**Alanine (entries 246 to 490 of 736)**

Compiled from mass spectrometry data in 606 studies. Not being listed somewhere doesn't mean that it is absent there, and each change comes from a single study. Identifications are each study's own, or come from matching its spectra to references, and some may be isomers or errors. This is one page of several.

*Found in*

- ICC21 cells (Homo sapiens)	1 study
- prostate tumor xenograft (Homo sapiens with Mus musculus)	1 study
- SGBS adipocytes (Homo sapiens)	1 study
- colorectal cancer cells (Homo sapiens)	1 study
- esophagus (Homo sapiens)	1 study
- rectal tumor (Homo sapiens)	1 study
- KURAMOCHI cells (Homo sapiens)	1 study
- cortical organoids (Homo sapiens)	1 study
- primary tumor (Homo sapiens)	1 study
- metastatic tumor (Homo sapiens)	1 study
- tear fluid (Homo sapiens)	1 study
- glioblastoma cells (Homo sapiens)	1 study
- JHOC-5 cells (Homo sapiens)	1 study
- skin-derived cells (Homo sapiens)	1 study
- BT-474 cells (Homo sapiens)	1 study
- U2OS cells (Homo sapiens)	1 study
- CAL-120 cells (Homo sapiens)	1 study
- HCC1806 cells (Homo sapiens)	1 study
- SUM159PT cells (Homo sapiens)	1 study
- Hs 578T cells (Homo sapiens)	1 study
- pulmonary artery smooth muscle cells (Homo sapiens)	1 study
- MDA-MB-453 cells (Homo sapiens)	1 study
- lymphoblastoid cells (Homo sapiens)	1 study
- iPSC-derived cardiomyocytes (Homo sapiens)	1 study
- T cells (Homo sapiens)	1 study
- MIA PaCa-2 cells (Homo sapiens)	1 study
- iPSC-derived microglia (Homo sapiens)	1 study
- red blood cells (Homo sapiens with Plasmodium falciparum)	1 study
- SEM cells (Homo sapiens)	1 study
- red blood cells (Homo sapiens with Babesia divergens)	1 study
- MCF10A cells (Homo sapiens)	1 study
- natural killer cells (Homo sapiens)	1 study
- IMR-90 cells (Homo sapiens)	1 study
- A-498 cells (Homo sapiens)	1 study
- UMRC-2 cells (Homo sapiens)	1 study
- UMRC-6 cells (Homo sapiens)	1 study
- clear cell renal cell carcinoma (Homo sapiens)	1 study
- kidney (Homo sapiens)	1 study
- right atrium (Homo sapiens)	1 study
- cerebral cortex (Homo sapiens)	1 study
- lymphoblastoid cell lines (Homo sapiens)	1 study
- neural progenitor cells (Homo sapiens)	1 study
- iPSC-derived neural progenitor cells (Homo sapiens)	1 study
- 143B cells (Homo sapiens)	1 study
- 143B cells (Homo sapiens with Saccharomyces cerevisiae)	1 study
- NALM-6 cells (Homo sapiens)	1 study
- REH cells (Homo sapiens)	1 study
- SEM cells from CNS (Homo sapiens)	1 study
- glioma stem cells (Homo sapiens)	1 study
- edible part (Lactuca sativa)	1 study
- seed (Lens culinaris)	1 study
- pupa (Megachile rotundata)	1 study
- brain (Mesocricetus auratus)	1 study
- juvenile (Metacarcinus magister)	1 study
- cultured cells (Microchloropsis gaditana)	1 study
- blood plasma (Mirounga angustirostris)	1 study
- cultured cells (Mortierella alpina)	1 study
- gut (Mus musculus)	1 study
- epididymal white adipose tissue (Mus musculus)	1 study
- pre-B cells (Mus musculus)	1 study
- lung fibroblasts (Mus musculus)	1 study
- hindbrain (Mus musculus)	1 study
- YA95 lymphoma cells (Mus musculus)	1 study
- AGY571 cells (Mus musculus)	1 study
- feces (Mus musculus with Bacteroides acidifaciens)	1 study
- feces (Mus musculus with Clostridia)	1 study
- feces (Mus musculus with Escherichia coli)	1 study
- RAW264.7 cells (Mus musculus)	1 study
- RAW264.7 cells (Mus musculus with murine norovirus 1)	1 study
- hypothalamus (Mus musculus)	1 study
- nucleus accumbens (Mus musculus)	1 study
- heart left ventricle (Mus musculus)	1 study
- cecal contents (Mus musculus with Clostridioides difficile)	1 study
- blood serum (Mus musculus with Pseudomonas aeruginosa)	1 study
- tumor interstitial fluid (Mus musculus)	1 study
- C2C12 myoblasts (Mus musculus)	1 study
- kidney cortex (Mus musculus)	1 study
- anterior cortex (Mus musculus)	1 study
- cecal contents (Mus musculus with Clostridium sporogenes)	1 study
- feces (Mus musculus with Clostridium sporogenes)	1 study
- soft tissue sarcoma (Mus musculus)	1 study
- intestinal organoids (Mus musculus)	1 study
- cecal contents (Mus musculus with Bacteroides thetaiotaomicron with Clostridium sporogenes with Escherichia coli)	1 study
- cecal contents (Mus musculus with Bacteroides thetaiotaomicron with Clostridium sporogenes with Escherichia coli with Clostridioides difficile)	1 study
- cecal contents (Mus musculus with Citrobacter portucalensis)	1 study
- feces (Mus musculus with Anaerostipes sp.)	1 study
- feces (Mus musculus with Citrobacter portucalensis)	1 study
- blood serum (Mus musculus with Bacteroides thetaiotaomicron)	1 study
- blood serum (Mus musculus with Clostridium sporogenes)	1 study
- blood serum (Mus musculus with Anaerostipes sp.)	1 study
- blood serum (Mus musculus with Citrobacter portucalensis)	1 study
- urine (Mus musculus with Bacteroides thetaiotaomicron with Collinsella aerofaciens with Eubacterium rectale with Parabacteroides distasonis with Edwardsiella tarda)	1 study
- urine (Mus musculus with Bacteroides thetaiotaomicron with Collinsella aerofaciens with Eubacterium rectale with Parabacteroides distasonis with Edwardsiella tarda with Clostridium sporogenes)	1 study
- urine (Mus musculus with Citrobacter portucalensis)	1 study
- blood plasma (Mus musculus with Plasmodium chabaudi)	1 study
- podocytes (Mus musculus)	1 study
- macrophages (Mus musculus with Homo sapiens)	1 study
- peritoneal macrophages (Mus musculus)	1 study
- duodenum (Mus musculus)	1 study
- colon (Mus musculus)	1 study
- skeletal muscle (tibialis anterior) (Mus musculus)	1 study
- skeletal muscle (upper arm) (Mus musculus)	1 study
- 4T1 cells (Mus musculus)	1 study
- cecum (Mus musculus with Escherichia coli)	1 study
- hematopoietic stem and progenitor cells (Mus musculus)	1 study
- tumor-infiltrating neutrophils (Mus musculus)	1 study
- cecum (Mus musculus with microbial community)	1 study
- intestinal epithelial cells (Mus musculus)	1 study
- Fh1fl/fl cells (Mus musculus)	1 study
- Fh1-/- cells (Mus musculus)	1 study
- kidney epithelial cells (Mus musculus)	1 study
- subcutaneous adipose tissue (Mus musculus)	1 study
- mesenchymal stem cells (Mus musculus)	1 study
- alveolar macrophages (Mus musculus)	1 study
- spleen B cells (Mus musculus)	1 study
- hypothalamus neurons (Mus musculus)	1 study
- tumor-associated myeloid cells (Mus musculus)	1 study
- blood CD8+ T cells (Mus musculus)	1 study
- spleen and lymph node CD8+ T cells (Mus musculus)	1 study
- eye organoids (Mus musculus)	1 study
- cecal contents (Mus musculus with Eggerthella lenta)	1 study
- large intestine contents (Mus musculus)	1 study
- large intestine contents (Mus musculus with Eggerthella lenta)	1 study
- small intestine contents (Mus musculus with Eggerthella lenta)	1 study
- dorsal vagal complex (Mus musculus)	1 study
- peripheral blood mononuclear cells (Mus musculus)	1 study
- spleen macrophages (Mus musculus)	1 study
- liver macrophages (Mus musculus)	1 study
- dorsal root ganglion (Mus musculus)	1 study
- cultured kidney cells (Mus musculus)	1 study
- fetal brain (Mus musculus)	1 study
- fetal heart (Mus musculus)	1 study
- fetal liver (Mus musculus)	1 study
- placenta (Mus musculus)	1 study
- HY19636 cells (Mus musculus)	1 study
- MEL cells (Mus musculus)	1 study
- erythroid progenitor cells (Mus musculus)	1 study
- brainstem (Mus musculus)	1 study
- small intestine (Mus musculus)	1 study
- embryonic liver (Mus musculus)	1 study
- embryonic cerebrospinal fluid (Mus musculus)	1 study
- colon mucosa (Mus musculus)	1 study
- extraocular muscle (Mus musculus)	1 study
- CAR-T cells (Mus musculus)	1 study
- CD8 CAR-T cells (Mus musculus)	1 study
- microglia (Mus musculus)	1 study
- stomach contents (Mus musculus)	1 study
- proximal small intestine contents (Mus musculus)	1 study
- mid small intestine contents (Mus musculus)	1 study
- distal small intestine contents (Mus musculus)	1 study
- white adipose tissue (Mus musculus)	1 study
- amygdala (Mus musculus)	1 study
- feces (Mus musculus with Limosilactobacillus reuteri)	1 study
- bronchoalveolar lavage fluid (Mus musculus)	1 study
- bone marrow-derived macrophages (Mus musculus with Escherichia coli)	1 study
- Pfa1 cells (Mus musculus)	1 study
- extensor digitorum longus muscle (Mus musculus)	1 study
- lung tumor-derived cell lines (Mus musculus)	1 study
- MPNST cell lines (Mus musculus)	1 study
- 3T3-L1 cells (Mus musculus)	1 study
- HY15549 cells (Mus musculus)	1 study
- natural killer cells (Mus musculus)	1 study
- astrocytes (Mus musculus)	1 study
- portal vein plasma (Mus musculus)	1 study
- small cell lung cancer cells (Mus musculus)	1 study
- T cells (Mus musculus)	1 study
- cultured cells (Mycobacterium tuberculosis)	1 study
- cultured cells (Navicula pelliculosa)	1 study
- cultured cells (Navicula perminuta)	1 study
- leaf (Nicotiana tabacum)	1 study
- leaf (Nicotiana tabacum with Cucumber mosaic virus)	1 study
- cultured cells (Nitzschia lecointei)	1 study
- edible part (Ocimum basilicum)	1 study
- leaf (Ocimum basilicum)	1 study
- blood serum (Oncorhynchus mykiss)	1 study
- skeletal muscle (Oryctolagus cuniculus)	1 study
- caryopsis (Oryza sativa)	1 study
- grain (Oryza sativa)	1 study
- whole plant (Oryza sativa)	1 study
- flag leaf (Oryza sativa)	1 study
- rumen fluid (Ovis aries)	1 study
- leaf (Panicum maximum)	1 study
- fruit (Phoenix dactylifera)	1 study
- leaf (Populus tremula x Populus tremuloides)	1 study
- cultured cells (Porphyromonas gingivalis)	1 study
- cultured cells (Prochlorococcus marinus)	1 study
- cultured cells (Prochlorococcus marinus with Prochlorococcus phage P-SSP7)	1 study
- acorn (Quercus ilex)	1 study
- leaf (Quercus ilex)	1 study
- root (Quercus ilex)	1 study
- brain (Rattus norvegicus)	1 study
- duodenum (Rattus norvegicus)	1 study
- ileum (Rattus norvegicus)	1 study
- placenta (Rattus norvegicus)	1 study
- kidney cortex (Rattus norvegicus)	1 study
- kidney outer medulla (Rattus norvegicus)	1 study
- urine (Rattus norvegicus)	1 study
- retina (Rattus norvegicus)	1 study
- renal medulla (Rattus norvegicus)	1 study
- cecum (Rattus norvegicus)	1 study
- H9c2 cells (Rattus norvegicus)	1 study
- esophageal epithelium (Rattus norvegicus)	1 study
- gastrocnemius muscle (Rattus norvegicus)	1 study
- kidney (Rattus norvegicus)	1 study
- lung (Rattus norvegicus)	1 study
- brown adipose tissue (Rattus norvegicus)	1 study
- white adipose tissue (Rattus norvegicus)	1 study
- cortex (Rattus norvegicus)	1 study
- hypothalamus (Rattus norvegicus)	1 study
- skeletal muscle (vastus lateralis) (Rattus norvegicus)	1 study
- adrenal gland (Rattus norvegicus)	1 study
- colon (Rattus norvegicus)	1 study
- spleen (Rattus norvegicus)	1 study
- ovary (Rattus norvegicus)	1 study
- small intestine (Rattus norvegicus)	1 study
- vena cava (Rattus norvegicus)	1 study
- cerebrospinal fluid (Rattus norvegicus)	1 study
- INS-1 832/13 cells (Rattus norvegicus)	1 study
- cultured cells (Salmonella enterica subsp. enterica serovar Typhimurium)	1 study
- ovary (Solanum lycopersicum)	1 study
- seed (Solanum lycopersicum with Solanum pimpinellifolium)	1 study
- edible part (Solanum lycopersicum)	1 study
- fruit (Solanum lycopersicum)	1 study
- edible part (Solanum tuberosum)	1 study
- edible part (Spinacia oleracea)	1 study
- cultured cells (Staphylococcus aureus)	1 study
- cultured cells (Streptococcus gordonii)	1 study
- cultured cells (Streptococcus oralis)	1 study
- feces (Sus scrofa)	1 study
- feces (Sus scrofa with Escherichia coli)	1 study
- liver (Sus scrofa)	1 study
- kidney perfusate (Sus scrofa)	1 study
- urine (Sus scrofa)	1 study
- cultured cells (Symbiodinium microadriaticum)	1 study
- cultured cells (Synechococcus elongatus)	1 study
- cultured cells (Synechocystis sp. PCC 6803)	1 study
- root (Thesium chinense)	1 study
- haustorium (Thesium chinense)	1 study
- cultured cells (Toxoplasma gondii)	1 study
- tachyzoites (Toxoplasma gondii)	1 study
- cultured cells (Trypanosoma brucei brucei)	1 study
- cultured cells (Veillonella parvula)	1 study
- seed (Vigna unguiculata)	1 study
- wine (Vitis vinifera)	1 study
- V1 blastomere of 8-cell embryo (Xenopus laevis)	1 study